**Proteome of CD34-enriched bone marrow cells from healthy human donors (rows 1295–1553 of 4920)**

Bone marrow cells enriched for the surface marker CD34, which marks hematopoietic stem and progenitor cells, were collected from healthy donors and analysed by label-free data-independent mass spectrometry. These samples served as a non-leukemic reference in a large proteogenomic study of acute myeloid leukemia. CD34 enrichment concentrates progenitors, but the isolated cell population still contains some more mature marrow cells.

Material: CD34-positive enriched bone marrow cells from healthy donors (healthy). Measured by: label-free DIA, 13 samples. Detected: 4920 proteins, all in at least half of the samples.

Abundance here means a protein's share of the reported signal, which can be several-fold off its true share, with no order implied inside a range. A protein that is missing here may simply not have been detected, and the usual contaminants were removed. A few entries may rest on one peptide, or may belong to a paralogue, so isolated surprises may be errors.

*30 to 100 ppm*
  ABHD10 Palmitoyl-protein thioesterase ABHD10, mitochondrial
  ADA Adenosine deaminase
  ADH5 Alcohol dehydrogenase class-3
  ADSS2 Adenylosuccinate synthetase isozyme 2
  AFF4 AF4/FMR2 family member 4
  AGTRAP Type-1 angiotensin II receptor-associated protein
  AK1 Adenylate kinase isoenzyme 1
  AP1M1 AP-1 complex subunit mu-1
  AP2M1 AP-2 complex subunit mu
  APOBEC3C DNA dC->dU-editing enzyme APOBEC-3C
  APOC2 Apolipoprotein C-II
  APPL1 DCC-interacting protein 13-alpha
  ARF5 ADP-ribosylation factor 5
  ARF6 ADP-ribosylation factor 6
  ARFGAP2 ADP-ribosylation factor GTPase-activating protein 2
  ARHGAP45 Rho GTPase-activating protein 45
  ARHGEF1 Rho guanine nucleotide exchange factor 1
  ARHGEF6 Rho guanine nucleotide exchange factor 6
  ARL8A ADP-ribosylation factor-like protein 8A
  ARL8B ADP-ribosylation factor-like protein 8B
  ARPC5L Actin-related protein 2/3 complex subunit 5-like protein
  ATAD3A ATPase family AAA domain-containing protein 3A
  ATOX1 Copper transport protein ATOX1
  ATP5J2-PTCD1 Protein ATP5J2-PTCD1
  B4DLN1 Mitochondrial dicarboxylate carrier
  BACC1 BPTF-associated chromatin complex component 1
  BCCIP BRCA2 and CDKN1A-interacting protein
  BID BH3-interacting domain death agonist
  BMP8B/BMP8A Bone morphogenetic protein 8B
  BST1 ADP-ribosyl cyclase/cyclic ADP-ribose hydrolase 2
  C9orf40 Uncharacterized protein C9orf40
  CALCOCO1 Calcium-binding and coiled-coil domain-containing protein 1
  CARHSP1 Calcium-regulated heat-stable protein 1
  CCS Copper chaperone for superoxide dismutase
  CDC27 Cell division cycle protein 27 homolog
  CDC5L Cell division cycle 5-like protein
  CDK6 Cyclin-dependent kinase 6
  CDV3 Protein CDV3 homolog
  CENPF Centromere protein F
  CEP128 Centrosomal protein of 128 kDa
  CES1 Liver carboxylesterase 1
  CHD4 Chromodomain-helicase-DNA-binding protein 4
  CHERP Calcium homeostasis endoplasmic reticulum protein
  CHMP1B Charged multivesicular body protein 1b
  CHPF Chondroitin sulfate synthase 2
  CNPY3 Protein canopy homolog 3
  COA3 Cytochrome c oxidase assembly factor 3 homolog, mitochondrial
  COA6 Cytochrome c oxidase assembly factor 6 homolog
  COL1A1 Collagen alpha-1(I) chain
  COLGALT1 Procollagen galactosyltransferase 1
  COPS5 COP9 signalosome complex subunit 5
  CPSF7 Cleavage and polyadenylation specificity factor subunit 7
  CSNK1D Casein kinase I isoform delta
  CSNK2A1 Casein kinase II subunit alpha
  CSNK2B Casein kinase II subunit beta
  CTNNBL1 Beta-catenin-like protein 1
  CYB5B Cytochrome b5 type B
  CYC1 Cytochrome c1, heme protein, mitochondrial
  DAZAP1 DAZ-associated protein 1
  DDX42 ATP-dependent RNA helicase DDX42
  DERL1 Derlin-1
  DHRS7 Dehydrogenase/reductase SDR family member 7
  DNAJC10 DnaJ homolog subfamily C member 10
  DNM1L Dynamin-1-like protein
  DNM2 Dynamin-2
  DYNLL2 Dynein light chain 2, cytoplasmic
  EIF3K Eukaryotic translation initiation factor 3 subunit K
  EIF4G1 Eukaryotic translation initiation factor 4 gamma 1
  EIF5 Eukaryotic translation initiation factor 5
  ELOC Elongin-C
  EPS15L1 Epidermal growth factor receptor substrate 15-like 1
  ESYT2 Extended synaptotagmin-2
  ETF1 Eukaryotic peptide chain release factor subunit 1
  ETHE1 Persulfide dioxygenase ETHE1, mitochondrial
  F2 Prothrombin
  FBP1 Fructose-1,6-bisphosphatase 1
  FCHSD2 F-BAR and double SH3 domains protein 2
  FERMT1 Fermitin family homolog 1
  FIS1 Mitochondrial fission 1 protein
  GABARAPL2 Gamma-aminobutyric acid receptor-associated protein-like 2
  GBE1 1,4-alpha-glucan-branching enzyme
  GLIPR2 Golgi-associated plant pathogenesis-related protein 1
  GLRX3 Glutaredoxin-3
  GMPPB Mannose-1-phosphate guanylyltransferase catalytic subunit beta
  GMPR GMP reductase 1
  GNG7 Guanine nucleotide-binding protein G(I)/G(S)/G(O) subunit gamma-7
  GON7 EKC/KEOPS complex subunit GON7
  GOT1 Aspartate aminotransferase, cytoplasmic
  GSR Glutathione reductase, mitochondrial
  GTF2F2 General transcription factor IIF subunit 2
  GUSB Beta-glucuronidase
  HAGH Hydroxyacylglutathione hydrolase, mitochondrial
  HEXA Beta-hexosaminidase subunit alpha
  HLA-C HLA class I histocompatibility antigen, C alpha chain
  HLA-DPB1 HLA class II histocompatibility antigen, DP beta 1 chain
  HSD17B12 Very-long-chain 3-oxoacyl-CoA reductase
  HSDL2 Hydroxysteroid dehydrogenase-like protein 2
  HZGJ Dynein axonemal assembly factor 10
  ICAM3 Intercellular adhesion molecule 3
  IGKC Immunoglobulin kappa constant
  IL16 Pro-interleukin-16
  IMPA1 Inositol monophosphatase 1
  IQGAP2 Ras GTPase-activating-like protein IQGAP2
  IRF2BP2 Interferon regulatory factor 2-binding protein 2
  ISOC2 Isochorismatase domain-containing protein 2
  ITGB1 Integrin beta-1
  KHDC4 KH homology domain-containing protein 4
  LAMTOR3 Ragulator complex protein LAMTOR3
  LARP1 La-related protein 1
  LRBA Lipopolysaccharide-responsive and beige-like anchor protein
  LSM12 Protein LSM12
  LSM14A Protein LSM14 homolog A
  LSM7 U6 snRNA-associated Sm-like protein LSm7
  LUC7L3 Luc7-like protein 3
  LYPLA2 Acyl-protein thioesterase 2
  M6PR Cation-dependent mannose-6-phosphate receptor
  MAGT1 Dolichyl-diphosphooligosaccharide--protein glycosyltransferase subunit MAGT1
  MAPK14 Mitogen-activated protein kinase 14
  MAPRE2 Microtubule-associated protein RP/EB family member 2
  MCTS1 Malignant T-cell-amplified sequence 1
  MED4 Mediator of RNA polymerase II transcription subunit 4
  METAP1 Methionine aminopeptidase 1
  MICAL2 [F-actin]-monooxygenase MICAL2
  MKI67 Proliferation marker protein Ki-67
  MOV10 Helicase MOV-10
  MPP1 55 kDa erythrocyte membrane protein
  MRPL46 Large ribosomal subunit protein mL46
  MRPS15 Small ribosomal subunit protein uS15m
  MRPS28 Small ribosomal subunit protein bS1m
  MRPS34 Small ribosomal subunit protein mS34
  MRTO4 mRNA turnover protein 4 homolog
  MSH6 DNA mismatch repair protein Msh6
  MTA1 Metastasis-associated protein MTA1
  MTCH2 Mitochondrial carrier homolog 2
  MTMR2 Phosphatidylinositol-3,5-bisphosphate 3-phosphatase MTMR2
  MYBBP1A Myb-binding protein 1A
  NAA10 N-alpha-acetyltransferase 10
  NAAA N-acylethanolamine-hydrolyzing acid amidase
  NCF1 Neutrophil cytosol factor 1
  NCOA4 Nuclear receptor coactivator 4
  NDUFA12 NADH dehydrogenase [ubiquinone] 1 alpha subcomplex subunit 12
  NDUFA13 NADH dehydrogenase [ubiquinone] 1 alpha subcomplex subunit 13
  NDUFA8 NADH dehydrogenase [ubiquinone] 1 alpha subcomplex subunit 8
  NDUFB3 NADH dehydrogenase [ubiquinone] 1 beta subcomplex subunit 3
  NDUFB5 NADH dehydrogenase [ubiquinone] 1 beta subcomplex subunit 5, mitochondrial
  NDUFV1 NADH dehydrogenase [ubiquinone] flavoprotein 1, mitochondrial
  NMT1 Glycylpeptide N-tetradecanoyltransferase 1
  NOP2 28S rRNA (cytosine(4447)-C(5))-methyltransferase
  NOP58 Nucleolar protein 58
  NPM3 Nucleoplasmin-3
  NSUN2 RNA cytosine C(5)-methyltransferase NSUN2
  NT5C 5'(3')-deoxyribonucleotidase, cytosolic type
  NUDT5 ADP-sugar pyrophosphatase
  NUP107 Nuclear pore complex protein Nup107
  OSGEP tRNA N6-adenosine threonylcarbamoyltransferase
  OXCT1 Succinyl-CoA:3-ketoacid coenzyme A transferase 1, mitochondrial
  PADI4 Protein-arginine deiminase type-4
  PAFAH1B2 Platelet-activating factor acetylhydrolase IB subunit alpha2
  PDCD6 Programmed cell death protein 6
  PDYN Proenkephalin-B
  PIP4K2A Phosphatidylinositol 5-phosphate 4-kinase type-2 alpha
  PNPO Pyridoxine-5'-phosphate oxidase
  POLR2H DNA-directed RNA polymerases I, II, and III subunit RPABC3
  PPIL1 Peptidyl-prolyl cis-trans isomerase-like 1
  PPM1F Protein phosphatase 1F
  PPP2R2A Serine/threonine-protein phosphatase 2A 55 kDa regulatory subunit B alpha isoform
  PPT1 Palmitoyl-protein thioesterase 1
  PRCP Lysosomal Pro-X carboxypeptidase
  PRMT1 Protein arginine N-methyltransferase 1
  PRPF4 U4/U6 small nuclear ribonucleoprotein Prp4
  PRPSAP2 Phosphoribosyl pyrophosphate synthase-associated protein 2
  PSMB3 Proteasome subunit beta type-3
  PSMD14 26S proteasome non-ATPase regulatory subunit 14
  PSMD4 26S proteasome non-ATPase regulatory subunit 4
  PSMD9 26S proteasome non-ATPase regulatory subunit 9
  PTBP3 Polypyrimidine tract-binding protein 3
  PTRHD1 Putative peptidyl-tRNA hydrolase PTRHD1
  PTX3 Pentraxin-related protein PTX3
  PURA Transcriptional activator protein Pur-alpha
  RAB2A Ras-related protein Rab-2A
  RAB6B Ras-related protein Rab-6B
  RANBP6 Ran-binding protein 6
  RAP1A Ras-related protein Rap-1A
  RAP2C Ras-related protein Rap-2c
  RAVER1 Ribonucleoprotein PTB-binding 1
  RBM12 RNA-binding protein 12
  RBM25 RNA-binding protein 25
  RBM26 RNA-binding protein 26
  REXO2 Oligoribonuclease, mitochondrial
  RFC5 Replication factor C subunit 5
  RNASEH2C Ribonuclease H2 subunit C
  RNPS1 RNA-binding protein with serine-rich domain 1
  RPA2 Replication protein A 32 kDa subunit
  RPL37A Large ribosomal subunit protein eL43
  RPRD1B Regulation of nuclear pre-mRNA domain-containing protein 1B
  RRS1 Ribosome biogenesis regulatory protein homolog
  SAFB2 Scaffold attachment factor B2
  SASH3 SAM and SH3 domain-containing protein 3
  SCAMP2 Secretory carrier-associated membrane protein 2
  SCO1 Protein SCO1 homolog, mitochondrial
  SCRN1 Secernin-1
  SEC31A Protein transport protein Sec31A
  SELENOH Selenoprotein H
  SEPHS1 Selenide, water dikinase 1
  SERPINB6 Serpin B6
  SF3A3 Splicing factor 3A subunit 3
  SF3B5 Splicing factor 3B subunit 5
  SH3GLB1 Endophilin-B1
  SKIC8 Superkiller complex protein 8
  SMARCA5 SWI/SNF-related matrix-associated actin-dependent regulator of chromatin subfamily A member 5
  SMARCB1 SWI/SNF-related matrix-associated actin-dependent regulator of chromatin subfamily B member 1
  SMARCC2 SWI/SNF complex subunit SMARCC2
  SMU1 WD40 repeat-containing protein SMU1
  SRP72 Signal recognition particle subunit SRP72
  SRPRB Signal recognition particle receptor subunit beta
  SSBP3 Single-stranded DNA-binding protein 3
  STK24 Serine/threonine-protein kinase 24
  STOM Stomatin
  STRAP Serine-threonine kinase receptor-associated protein
  SUMF2 Inactive C-alpha-formylglycine-generating enzyme 2
  SUMO1 Small ubiquitin-related modifier 1
  SUN2 SUN domain-containing protein 2
  SYNGR1 Synaptogyrin-1
  TAP2 Antigen peptide transporter 2
  TAPBP Tapasin
  TAX1BP1 Tax1-binding protein 1
  TBL1XR1 F-box-like/WD repeat-containing protein TBL1XR1
  TFAM Transcription factor A, mitochondrial
  TIA1 Cytotoxic granule associated RNA binding protein TIA1
  TIAL1 Nucleolysin TIAR
  TMCO1 Calcium load-activated calcium channel
  TMED2 Transmembrane emp24 domain-containing protein 2
  TMED5 Transmembrane emp24 domain-containing protein 5
  TMEM205 Transmembrane protein 205
  TOLLIP Toll-interacting protein
  TOP1 DNA topoisomerase 1
  TOR1AIP1 Torsin-1A-interacting protein 1
  TP53RK EKC/KEOPS complex subunit TP53RK
  TPM1 Tropomyosin alpha-1 chain
  TPP2 Tripeptidyl-peptidase 2
  TRAPPC3 Trafficking protein particle complex subunit 3
  TRIM22 E3 ubiquitin-protein ligase TRIM22
  TRMT112 Multifunctional methyltransferase subunit TRM112-like protein
  TSFM Elongation factor Ts, mitochondrial
  TSTD1 Thiosulfate:glutathione sulfurtransferase
  TTLL12 Tubulin--tyrosine ligase-like protein 12
  UBA6 Ubiquitin-like modifier-activating enzyme 6
  UBAP2L Ubiquitin-associated protein 2-like
  UBE2D2 Ubiquitin-conjugating enzyme E2 D2
  UCHL3 Ubiquitin carboxyl-terminal hydrolase isozyme L3
  UQCR10 Cytochrome b-c1 complex subunit 9
  USO1 General vesicular transport factor p115
  VMA21 Vacuolar ATPase assembly integral membrane protein VMA21
  VWA8 von Willebrand factor A domain-containing protein 8
  WAS Actin nucleation-promoting factor WAS
  WDR18 WD repeat-containing protein 18
  WDR77 Methylosome protein WDR77
  WDR82 WD repeat-containing protein 82
  ZC3HAV1 Zinc finger CCCH-type antiviral protein 1